== 4-hydroxyphenylacetate decarboxylase glycyl radical subunit (hpdB), Clostridioides difficile [Q18CP5] ==

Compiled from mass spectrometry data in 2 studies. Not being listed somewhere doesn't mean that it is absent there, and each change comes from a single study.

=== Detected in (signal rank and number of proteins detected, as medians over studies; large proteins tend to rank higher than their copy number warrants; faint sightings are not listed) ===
* spores [no. 520 of 1100 (1 study)]
* cultured cells (Clostridioides difficile with Agathobacter rectalis) [no. 670 of 1700 (1 study)]
* cultured cells [no. 840 of 1900 (1 study)]